## Trypanosoma cruzi TPNI (Tryparedoxin)

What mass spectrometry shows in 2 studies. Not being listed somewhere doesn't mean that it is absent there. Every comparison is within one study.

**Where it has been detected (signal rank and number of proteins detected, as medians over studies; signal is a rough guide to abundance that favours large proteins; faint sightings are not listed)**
- cultured cells (Trypanosoma cruzi with Rattus norvegicus): no. 29 of 3100 (1 study)
- cultured cells: no. 170 of 2600 (2 studies, 130 to 210)

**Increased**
- Trypanosoma cruzi Sylvio X10 metacyclic trypomastigotes purified from culture vs Trypanosoma cruzi Sylvio X10 epimastigotes from axenic culture | metacyclic trypomastigotes vs epimastigotes | 1.8-fold (n=4)
- Trypanosoma cruzi Sylvio X10 amastigotes purified from infected H9-C2 cardiomyocyte cultures vs Trypanosoma cruzi Sylvio X10 epimastigotes from axenic culture | amastigotes vs epimastigotes | 2.1-fold (n=4)